## Delta-aminolevulinic acid dehydratase (ALAD) in Oryctolagus cuniculus [G1U6B2]

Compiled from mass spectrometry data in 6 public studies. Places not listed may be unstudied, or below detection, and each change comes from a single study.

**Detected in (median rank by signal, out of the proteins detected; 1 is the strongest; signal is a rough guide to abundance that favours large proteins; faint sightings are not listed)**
- liver; #73 of 800 (3 studies, 66 to 200)
- liver (Oryctolagus cuniculus with Rabbit haemorrhagic disease virus); #150 of 1200 (1 study)
- seminal plasma; #230 of 460 (1 study)
- heart left ventricle; #1300 of 4300 (1 study)

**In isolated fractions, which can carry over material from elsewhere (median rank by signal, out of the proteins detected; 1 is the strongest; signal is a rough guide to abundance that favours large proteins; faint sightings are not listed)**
- brain, extracellular vesicles; #470 of 1600 (1 study)